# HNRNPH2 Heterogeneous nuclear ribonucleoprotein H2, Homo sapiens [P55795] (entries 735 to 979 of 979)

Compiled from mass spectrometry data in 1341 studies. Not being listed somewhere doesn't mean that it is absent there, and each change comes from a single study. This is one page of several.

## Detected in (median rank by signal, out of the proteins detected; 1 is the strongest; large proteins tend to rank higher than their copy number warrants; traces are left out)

• valve interstitial cells  rank 2800 of 7600 (1 study)
• pleura  rank 2500 of 5500 (1 study)
• synovial membrane  rank 2800 of 7000 (1 study)
• skin mast cells  rank 1800 of 2900 (1 study)
• uterine fluid  rank 1600 of 2400 (1 study)
• TIG-3 cells  rank 2700 of 6700 (1 study)
• 3D bone model  rank 1900 of 3300 (1 study)
• OV81.2 cells  rank 2900 of 7200 (1 study)
• testis  rank 2100 of 3900 (2 studies, 1300 to 2900)
• pancreatic cancer cells  rank 2700 of 6300 (3 studies, 420 to 4000)
• intrahepatic cholangiocarcinoma cell lines  rank 1800 of 2700 (1 study)
• PNT1A cells  rank 2500 of 5300 (1 study)
• HFFF2 cells (Homo sapiens with Human betaherpesvirus 5)  rank 2800 of 6800 (1 study)
• Panc 10.05 cells  rank 2600 of 5500 (1 study)
• substantia nigra  rank 2500 of 5000 (2 studies)
• neuroepithelial stem cells  rank 2000 of 3200 (1 study)
• LM2 cells  rank 3000 of 7400 (1 study)
• Huh7 cells (Homo sapiens with MERS coronavirus)  rank 2900 of 6900 (1 study)
• U1 cells (Homo sapiens with Human immunodeficiency virus 1)  rank 2800 of 6400 (1 study)
• CD8+ CAR-T cells  rank 2800 of 6400 (1 study)
• carotid atherosclerotic plaque  rank 2300 of 4400 (1 study)
• sperm  rank 2900 of 6800 (2 studies, 2100 to 3700)
• HFFF2 cells  rank 2900 of 6700 (1 study)
• ABC-1 cells  rank 2100 of 3300 (1 study)
• A549 cells (Homo sapiens with Simian adenovirus Y25 with Severe acute respiratory syndrome coronavirus 2)  rank 2900 of 6400 (1 study)
• ChiPS4 cells  rank 2200 of 3900 (1 study)
• Tig120 fibroblasts  rank 2100 of 3500 (1 study)
• OCI-Ly1 cells  rank 3300 of 7900 (1 study)
• HCC1937 cells  rank 2400 of 4100 (1 study)
• OCI cells  rank 2000 of 2900 (1 study)
• placenta barrier model  rank 3200 of 7000 (1 study)
• SeAx cells  rank 2200 of 3500 (1 study)
• bronchoalveolar lavage fluid  rank 2600 of 4600 (1 study)
• skull  rank 2700 of 5100 (1 study)
• ES-2 cells  rank 2700 of 4800 (1 study)
• A1847 cells  rank 2700 of 4400 (1 study)
• 1BR3-hTERT cells  rank 3600 of 7400 (1 study)
• 451Lu cells  rank 2700 of 4000 (1 study)
• THP-1 macrophages (Homo sapiens with Vaccinia virus)  rank 3600 of 7200 (1 study)
• kidney tubules  rank 3000 of 5000 (1 study)
• renal proximal tubular epithelial cells  rank 3800 of 7500 (1 study)
• 1321N1 cells  rank 4500 of 11000 (1 study)
• T2 cells  rank 3000 of 4700 (1 study)
• urothelial cells  rank 3800 of 7500 (1 study)
• urothelial cells (Homo sapiens with BK polyomavirus)  rank 3800 of 7500 (1 study)
• HLE-B3 cells  rank 3000 of 4600 (1 study)
• renal proximal tubular epithelial cells (Homo sapiens with BK polyomavirus)  rank 3900 of 7500 (1 study)
• Flp-In T-REx 293 cells  rank 4200 of 8300 (1 study)
• MDA-MB-231-LM2 cells  rank 3500 of 5600 (1 study)
• KM12L4a cells  rank 3600 of 5600 (1 study)
• LNCaP AI cells  rank 4100 of 6700 (1 study)

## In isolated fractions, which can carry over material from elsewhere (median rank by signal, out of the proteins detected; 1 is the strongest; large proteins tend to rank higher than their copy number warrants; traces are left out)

• kidney organoids, cellular fraction  rank 7 of 4100 (1 study)
• frontal cortex, sarkosyl-insoluble fraction  rank 33 of 2100 (1 study)
• HEK293F cells, nucleus  rank 120 of 5100 (1 study)
• kidney tubulointerstitium, extracellular matrix-enriched fraction  rank 70 of 1500 (1 study)
• cerebral cortex, microvessels  rank 150 of 6100 (1 study)
• engineered vascular tissue, ECM-enriched extract (guanidine)  rank 220 of 7800 (1 study)
• cerebral cortex, sarkosyl-insoluble fraction  rank 120 of 1800 (1 study)
• H69AR cells, membranes  rank 91 of 830 (1 study)
• liver, RIPA-insoluble fraction  rank 130 of 1600 (1 study)
• U2OS cells, chromatin  rank 200 of 3600 (2 studies, 58 to 330)
• AMO-1 cells, cell surface  rank 220 of 3400 (1 study)
• naive pluripotent stem cells, chromatin  rank 330 of 5600 (1 study)
• MM.1S cells, cell surface  rank 260 of 2900 (1 study)
• glomerulus, extracellular matrix-enriched fraction  rank 160 of 1100 (1 study)
• engineered vascular tissue, soluble extract  rank 480 of 8100 (1 study)
• HEK293 cells, chromatin  rank 400 of 4500 (1 study)
• RPE1 cells, chromatin  rank 440 of 4600 (1 study)
• U2OS cells, nucleus  rank 320 of 2300 (2 studies, 210 to 440)
• KBM-7 cells, chromatin  rank 390 of 3200 (1 study)
• foreskin fibroblasts, nucleus  rank 460 of 4500 (1 study)
• retina, extracellular vesicles  rank 250 of 1300 (1 study)
• kidney organoids, extracellular matrix  rank 420 of 3500 (1 study)
• SU-DHL-5 cells, chromatin  rank 410 of 3400 (1 study)
• brain microvessels, microvessels  rank 280 of 1600 (1 study)
• cerebral cortex, insoluble fraction  rank 250 of 1200 (1 study)
• rhabdomyosarcoma cells, membranes  rank 490 of 4500 (1 study)
• A549 cells, nucleus  rank 300 of 1500 (1 study)
• HL-60 cells, nucleus  rank 280 of 1300 (1 study)
• IMR-90 cells, insoluble fraction  rank 680 of 7300 (1 study)
• HEK293T cells, FUS droplets  rank 390 of 2400 (1 study)
• angular gyrus, sarkosyl-insoluble fraction  rank 700 of 7500 (1 study)
• HAP1 cells, nucleus  rank 410 of 2400 (1 study)
• MDA-MB-231 cells, nucleus  rank 570 of 4600 (1 study)
• U2OS cells, microtubule-enriched residue  rank 460 of 2800 (1 study)
• HEK293 cells, nucleoplasm  rank 520 of 3700 (2 studies, 410 to 630)
• NCCIT cells, membranes  rank 500 of 3400 (1 study)
• liver, low-speed pellet  rank 580 of 3600 (1 study)
• BEAS-2B cells, nucleus  rank 580 of 3600 (1 study)
• BJ fibroblasts, protein aggregates  rank 370 of 1500 (1 study)
• MOLM-13 cells, mitochondria  rank 460 of 2100 (1 study)
• REH cells, nucleus  rank 400 of 1400 (1 study)
• Huh7 cells, nucleus  rank 750 of 4200 (1 study)
• HCT116 cells, nucleus  rank 700 of 3500 (3 studies, 350 to 920)
• HEK293 cells, Sarkosyl-soluble fraction  rank 680 of 3300 (1 study)
• angular gyrus, Sarkosyl-soluble fraction  rank 780 of 4000 (1 study)
• NCI-H358 tumoroids, extracellular matrix extract  rank 620 of 2500 (1 study)
• iPSC-derived cardiac fibroblast matrix, decellularized extracellular matrix  rank 940 of 5700 (1 study)
• MCF7 cells, extracellular vesicles  rank 650 of 2600 (1 study)
• liver, RIPA-soluble fraction  rank 600 of 2200 (1 study)
• 16HBE14o- cells, microvesicles  rank 810 of 3800 (1 study)
• KG-1a cells, SMA-resistant membranes  rank 700 of 2700 (1 study)
• BEL-1 cells, cell surface  rank 680 of 2300 (1 study)
• fetal cortex cerebroids, soluble ECM fraction  rank 760 of 2800 (1 study)
• nasal epithelial cells, mucus  rank 950 of 4000 (1 study)
• bronchial epithelial cells, mucus  rank 960 of 4000 (1 study)
• KE-37 cells, centrosomes  rank 840 of 3000 (1 study)
• HEK293T cells, microsomes  rank 1300 of 6400 (1 study)
• HCT116 cells, cytoplasm  rank 940 of 3200 (1 study)
• glioblastoma cells, mitochondria-associated membranes  rank 1500 of 7500 (1 study)
• retina, lysis buffer extract  rank 1200 of 4400 (1 study)
• metastatic melanoma tissue, extracellular vesicles  rank 1500 of 6000 (1 study)
• HBEC34-KT cells, culture medium  rank 1400 of 5000 (1 study)
• K562 cells, NP-40-soluble fraction  rank 1600 of 5400 (1 study)
• fibroblasts, nucleus (Homo sapiens with Murine respirovirus)  rank 1800 of 6600 (1 study)
• foreskin fibroblasts, cytoplasm  rank 1700 of 5900 (1 study)
• fibroblasts, nucleus  rank 1900 of 6600 (1 study)

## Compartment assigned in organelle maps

• nucleus  U2OS cells, NCI-H1568 cells, NCI-H1975 cells, NCI-H727 cells, MRC-5 cells, HEK293 cells, SGBS preadipocytes, HCT116 cells, CFBE41o- cells
• nucleus, including speckles  HCC827 cells, MCF7 cells, NCI-H322 cells

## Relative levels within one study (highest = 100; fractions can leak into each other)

• HCC1419 cells 100, MCF7 cells 87, CAL-51 cells 66, HCC38 cells 66, down to SUM149PT cells 54
• cortical neurons 100, neural progenitor cells 37, induced pluripotent stem cells 20
• embryoid bodies 100, embryonic stem cells 72, foreskin fibroblasts 53
• BEL-1 cells cell surface 100, RS4;11 cells cell surface 77, BV-173 cells cell surface 37, EBV B lymphoblastoid cells cell surface 33, down to KOPN-8 cells cell surface 17
• MOLM-13 cells 100, U-937 cells 93, MM1 cells 84, OCI-AML3 cells 81, down to THP-1 cells 26
• Kasumi-10 cells 100, TMD5 cells 71, MHH-CALL-4 cells 69, COG-LL-402h cells 68, down to A3 cells 43
• KYSE-270 cells 100, TT cells 71, COR-L24 cells 48, SU.86.86 cells 28
• fractions of trophectoderm stem cells: whole 100, nanovesicles 42
• stromal vascular fraction 100, white adipose tissue 86, adipocytes 38
• SNU-387 cells 100, SNU-182 cells 96, HepG2 cells 90, PH5CH hepatocytes 84, down to Huh7 cells 43
• NCI-H2030 cells 100, NCI-H1975 cells 77, MCF7 cells 47, SK-MEL-2 cells 41, down to Jurkat cells 19
• SW1990 cells 100, PANC-1 cells 68, MIA PaCa-2 cells 62, HPAC cells 44, down to Panc 10.05 cells 31
• SNU-387 cells 100, SNU-182 cells 97, HepG2 cells 90, HLE cells 85, down to Huh7 cells 43
• IGROV1 cells 100, KURAMOCHI cells 95, OVSAHO cells 88, SK-OV-3 cells 88, down to ES-2 cells 37
• fractions of neural stem cells: nucleus 100, whole 39, cytosol 34
• BT-549 cells 100, MDA-MB-231 cells 91, MCF10A cells 45

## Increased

• human 1BR3-hTERT immortalized fibroblasts | 6 Gy irradiation (48 h) vs untreated, in PBRM1 knockout cells | 1.4× (n=2)
• human A549 cells | NS1 G184R vs NS1 G184 virus (dsRNA-binding mutant, F103/M106 background) | 1.7× (n=6)
• primary human brain microvascular endothelial cells | paraquat (100 µM, 24 h) vs untreated | 3.5× (n=3)
• human BT-549 breast cancer cells vs human MCF-10A breast epithelial cells | BT-549 triple-negative breast cancer cells vs non-tumorigenic MCF-10A cells | 2.3× (n=9)
• chronically stimulated human primary CD8+ T cells expanded in culture | TWS119 (7 µmol/L) vs DMSO | 1.6× (n=3)
• formalin-fixed paraffin-embedded tissue from colorectal cancer patients | primary colorectal cancer tumour vs normal colon tissue | 1.8× (n=16)
• cortical neurons differentiated from human induced pluripotent stem cells vs neural progenitor cells differentiated from human induced pluripotent stem cells | neurons vs neural progenitor cells | 2.4× (n=6)
• human neocortex-derived neuroepithelial stem cell cultures | 60 days of differentiation vs undifferentiated stem cells | 3.9× (n=3)
• human neocortex-derived neuroepithelial stem cell cultures | 90 days of differentiation vs undifferentiated stem cells | 5.1× (n=3)
• human neocortex-derived neuroepithelial stem cell cultures | 120 days of differentiation vs undifferentiated stem cells | 2.2× (n=2)
• embryoid bodies differentiated from human hi12 iPSCs vs human hi12 induced pluripotent stem cells | embryoid bodies vs iPSCs | 1.7× (n=3)
• embryoid bodies differentiated from human HS980 embryonic stem cells vs human HS980 embryonic stem cells | embryoid body differentiation vs undifferentiated stem cells | 1.4× (n=3)
• human gingival fibroblasts cultured in vitro | HSV-1 infection 36 h vs 0 h | 1.8× (n=3)
• human gingival fibroblasts cultured in vitro | HSV-1 infection 72 h vs 0 h | 1.6× (n=3)
• human HCT116 colorectal cancer cells | CSC-enriched spheroids in serum-free 3D culture vs adherent parental cells in serum-containing medium | 4.5× (n=3)
• crude chromatin fraction of human HEK293 cells | heat shock vs control | 1.8× (n=3)
• urea-soluble insoluble fraction of human HEK293 cells transfected with huntingtin exon 1 constructs | Httex1 72Q vs Httex1 16Q | 4× (n=3)
• human HEK293 cells | MRPS27 knockout vs wild type | 2.6× (n=4)
• human HEK293 cells | MRPS31 knockout vs wild type | 1.6× (n=4)
• human HT-1080 fibrosarcoma cells | miR-940 overexpression vs control pre-miR transfection | 1.7× (n=4)
• human imBMEP-A immortalized bone marrow erythroid progenitor cells | day 7 vs day 0 of differentiation | 1.6× (n=8)
• induced hepatocytes differentiated from human iPSCs in culture vs human induced pluripotent stem cells | induced hepatocytes vs iPSCs, both control | 1.6× (n=5)
• human hiPSC-derived Ngn2-induced neurons vs human hiPSCs | Ngn2-induced neurons (18 days) vs hiPSCs | 1.6× (n=2)
• H9 human embryonic stem cells differentiating into induced neurons by NGN2 induction | day 8 vs day 0 of neuronal differentiation | 1.4× (n=2)
• H9 human embryonic stem cells differentiating into induced neurons by NGN2 induction | day 10 vs day 0 of neuronal differentiation | 1.5× (n=2)
• H9 human embryonic stem cells differentiating into induced neurons by NGN2 induction | day 12 vs day 0 of neuronal differentiation | 1.7× (n=2)
• human iPSC-derived NGN2-induced glial-free excitatory neurons (igNeurons) differentiated from iPSCs | 9 days of differentiation vs undifferentiated iPSCs | 1.9× (n=3)
• human iPSC-derived NGN2-induced glial-free excitatory neurons (igNeurons) differentiated from iPSCs | day 40 neurons vs undifferentiated iPSCs | 1.6× (n=3)
• human iPSC-derived cells carrying doxycycline-inducible NGN2, cultured feeder-free | day 7 of neuronal induction vs undifferentiated iPSCs | 2× (n=3)
• human iPSC-derived cells carrying doxycycline-inducible NGN2, cultured feeder-free | day 14 of neuronal induction vs undifferentiated iPSCs | 2.2× (n=3)
• human iPSC-derived cardiomyocytes | day 60 vs day 5 of maturation, wild type | 1.7× (n=3)
• human induced pluripotent stem cells differentiated into keratinocytes in culture | day 17 of differentiation vs day 0 | 1.5× (n=5)
• human NGN3-inducible iPSC-derived neurons (NGN3m line) differentiated in culture | day 5 vs day 0 of doxycycline-induced NGN3 differentiation | 1.7× (n=3)
• human Ff-I01 iPSCs differentiated into hepatocyte-like cells in 2D culture | day 7 of differentiation vs day 0 iPSCs | 1.9× (n=3)
• human Ff-I01 iPSCs differentiated into hepatocyte-like cells in 2D culture | day 9 of differentiation vs day 0 iPSCs | 1.5× (n=3)
• human Ff-I01 iPSCs differentiated into hepatocyte-like cells in 2D culture | day 17 of differentiation vs day 0 iPSCs | 1.6× (n=2)
• human Jurkat T cells | activation for 6 h vs unstimulated | 1.5× (n=3)
• human Jurkat T cells | activation for 18 h vs unstimulated | 1.5× (n=3)
• immortalized human KM155C25 skeletal muscle satellite cells | differentiation day 1 (24 h) vs proliferating myoblasts (day -1) | 1.5× (n=3)
• immortalized human KM155C25 skeletal muscle satellite cells | differentiation day 2 (48 h) vs proliferating myoblasts (day -1) | 1.5× (n=3)
• immortalized human KM155C25 skeletal muscle satellite cells | differentiation day 3 (72 h) vs proliferating myoblasts (day -1) | 1.5× (n=3)
• liver tissue from patients with hepatocellular carcinoma | hepatocellular carcinoma tumor vs adjacent non-tumor tissue | 1.6× (n=124)
• formalin-fixed paraffin-embedded liver tissue from patients with hepatocellular carcinoma | lymphocyte-rich hepatocellular carcinoma vs adjacent normal tissue | 2.7× (n=13)
• human LNCaP cells grown in charcoal-stripped serum medium | 10 nM R1881 vs ethanol vehicle | 1.6× (n=3)
• human LUHMES cells differentiated towards neurons in culture | day 15 of differentiation vs day 0, wild type | 2.5× (n=3)
• human MDA-MB-231 breast cancer cells vs human MCF-10A breast epithelial cells | MDA-MB-231 triple-negative breast cancer cells vs non-tumorigenic MCF-10A cells | 2× (n=9)
• human MKL-1 Merkel cell carcinoma cells | TA shRNA knockdown vs wild type (10 days) | 1.8× (n=3)
• human MOLM-14 acute myeloid leukemia cells | 100 nM crenolanib vs DMSO control | 1.3× (n=3)
• human MOLM-14 acute myeloid leukemia cells | crenolanib plus HPI-1 combination vs DMSO control | 1.3× (n=3)
• neural progenitor cells differentiated from human induced pluripotent stem cells vs human induced pluripotent stem cells | neural progenitor cells vs pluripotent stem cells | 1.8× (n=6)
• 3D neural stem cell spheroids derived from human SBAD2 iPSCs by neural induction vs human SBAD2 induced pluripotent stem cells | day 21 neural stem cells vs day 0 iPSCs | 2.2× (n=5)
• human PANC-1 pancreatic cancer cells | RMC-7977 (168 h) vs DMSO | 1.5× (n=3)
• formalin-fixed paraffin-embedded pancreas tissue from people | acinar cell carcinoma vs normal | 1.9× (n=9)
• formalin-fixed paraffin-embedded pancreas tissue from people | pancreatoblastoma vs normal | 1.9× (n=9)
• human SH-SY5Y neuroblastoma cells | retinoic acid (7 days) vs vehicle | 1.6× (n=3)
• formalin-fixed paraffin-embedded soft tissue sarcoma tumours from patients | synovial sarcoma vs undifferentiated pleomorphic sarcoma | 1.5× (n=8)
• sonicate fluid from arthroplasty components removed at revision surgery from people | periprosthetic joint infection vs non-infectious arthroplasty failure | 1.8× (n=24)
• human SW620 colorectal cancer cells | oxaliplatin vs untreated, both with scramble siRNA | 2.2× (n=3)
• human SW620 colorectal cancer cells | oxaliplatin vs untreated, both with OGT knockdown | 1.6× (n=3)
• human SW620 colorectal adenocarcinoma cells vs human SW480 colorectal adenocarcinoma cells | SW620 vs SW480 cells | 1.3× (n=3)
• formalin-fixed paraffin-embedded testis biopsies from men with azoospermia | hypospermatogenesis vs obstructive azoospermia with normal spermatogenesis | 2.1× (n=9)
• formalin-fixed paraffin-embedded testis biopsies from men with azoospermia | Sertoli cell only syndrome vs obstructive azoospermia with normal spermatogenesis | 2.7× (n=9)
• undifferentiated human THP-1 monocytic cells | 20 nm ammonium gold nanoparticles (15 µg/mL, 24 h) vs untreated | 1.6× (n=3)
• culture supernatant of human U937 cells | IDN-6556 added to TNF plus Smac mimetic (7 h) | 2.7× (n=4)
• tissue-engineered human veins | reconditioning with whole blood vs decellularized | 1.9× (n=15)

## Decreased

• primary B cells isolated from human peripheral blood and cultured | EBV infection (7 days) vs uninfected | 1.4× (n=3)
• primary B cells isolated from human peripheral blood and cultured | EBV infection (14 days) vs uninfected | 1.4× (n=3)
• brain tissue from human donors | c9+FTLD-TDP vs healthy control | 2.3× (n=10)
• human cultured cell line | CHIP knockout vs wild type, both with DMSO | 1.5× (n=3)
• human HEK293T cells | NDUFA8 knockout vs wild type | 2.4× (n=3)
• human HEK293T cells | TIMMDC1 knockout vs wild type | 1.5× (n=3)
• human K029A melanoma cells | chronic BRAF-inhibitor resistant vs parental, both DMSO-treated | 1.6× (n=3)
• NP-40-soluble proteins of human K562 cells | heat shock (0 h recovery) vs mock shock | 2.8× (n=3)
• NP-40-soluble proteins of human K562 cells | heat shock (1 h recovery) vs mock shock | 2.3× (n=3)
• NP-40-soluble proteins of human K562 cells | heat shock (2 h recovery) vs mock shock | 2.5× (n=3)
• NP-40-soluble proteins of human K562 cells | heat shock (3 h recovery) vs mock shock | 2× (n=3)
• RNA-crosslinked protein interphase (OOPS) from human KU812 cells | RUNX1 depletion vs control | 1.9× (n=3)
• laser-microdissected cells from FFPE lymph node tissue of a patient with composite lymphoma | classical Hodgkin lymphoma cells vs small lymphocytic lymphoma cells | 2× (n=4, technical repeats)
• monocyte-derived myeloid cells from healthy human blood donors vs monocytes from healthy human blood donors | M1 macrophages vs monocytes | 2.7× (n=3)
• monocyte-derived myeloid cells from healthy human blood donors vs monocytes from healthy human blood donors | M2 macrophages vs monocytes | 2.9× (n=3)
• human SK-N-BE2 neuroblastoma cells | VZV infection (48 h) vs uninfected | 1.6× (n=12)
• human SKOV3-IP1 ovarian cancer cells | 500 nM decitabine vs untreated | 2× (n=3)

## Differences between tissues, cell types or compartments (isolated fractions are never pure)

• Homo sapiens | primary adipocytes vs stromal vascular fraction | 2.5× lower (n=7)
• Homo sapiens CD4+ T cells | nucleus vs cytosol, resting cells | 3.2× higher (n=3)
• Homo sapiens cultured cells | nucleus vs cytoplasm in mock-infected cells | 53× higher (n=4)
• laser-capture microdissected formalin-fixed lung tissue from humans | epithelium overlying fibroblastic foci vs IPF alveoli | 2.9× higher (n=11)
• Homo sapiens | fibroblasts vs iPSCs | 1.4× higher (n=3)
• Homo sapiens | foreskin fibroblasts vs HS980 embryonic stem cells | 1.3× lower (n=3)
• Homo sapiens foreskin fibroblasts | nuclear vs cytoplasmic fraction, mock-infected | 6.6× higher (n=3)
• Homo sapiens HEK293F cells | nuclear fraction vs cytoplasmic fraction | 26× higher (n=4)
• Homo sapiens | HT-29 cells vs iPSCs | 1.4× higher (n=3)
• Homo sapiens iPSC-derived cortical neurons | neurites vs somata, wild-type ZNF804A | 1.7× lower (n=5)
• laser-microdissected formalin-fixed paraffin-embedded lung sections from people with idiopathic pulmonary fibrosis | blood vessels vs alveoli | 1.8× lower (n=3)
• Homo sapiens | MCF-7 vs HEK293 cells | 2.8× higher (n=3)
• extracellular vesicles from human MDA-MB-231 breast cancer cells | MoVes vs small EVs | 4.1× lower (n=3)
• human neural stem cells | nucleus vs whole cell input | 2.4× higher (n=4)
• human neural stem cells | nucleus vs cytosol | 2.9× higher (n=4)
• Homo sapiens | hSYN1::dTomato+ neurons vs SOX2::EGFP+ progenitors at day 40 | 1.4× higher (n=3)
• Homo sapiens | stroma vs tumor epithelium | 1.7× lower (n=15)
• Homo sapiens | PC3 vs 22RV1 cells, both vehicle controls in full medium | 2.3× higher (n=2)
• Homo sapiens cell surface | RS4;11 B-ALL cells vs EBV B lymphoblastoid cells | 2.3× higher (n=3)
• Homo sapiens | SCC-25 cells vs HSC-6 cells | 1.6× lower (n=3)
• Homo sapiens trophectoderm stem cells | extruded nanovesicles vs whole cell lysate | 2.9× lower (n=5)

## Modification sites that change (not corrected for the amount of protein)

• K14 acetylation (P55795): human JJN3 multiple myeloma cells | KANSL2 knockout vs wild type | 1.4× lower (n=4)
• S104 phosphorylation (P55795): human skin-derived mast cells cultured from skin | SCF (30 min) vs untreated | 1.7× higher (n=3)
• S104 phosphorylation (P55795): human skin-derived mast cells cultured from foreskin tissue | SCF (30 min) vs untreated | 1.7× higher (n=3)
• S4 phosphorylation (P55795): human cardiac myocytes (HCM) in culture | 10% serum (10 min) vs untreated | 1.7× higher (n=4)
• S4 phosphorylation (P55795): human PANC-1 pancreatic carcinoma cells | vvDD-IL2 vaccinia virus infection vs mock | 2× higher (n=4)
• S63 phosphorylation (P55795): human retinal pigment epithelial cells | USP7 inhibitor (2 h) vs untreated | 1.5× higher (n=3)
• S63 phosphorylation (P55795): human retinal pigment epithelial cells | USP7 inhibitor (4 h) vs untreated | 2.5× higher (n=2)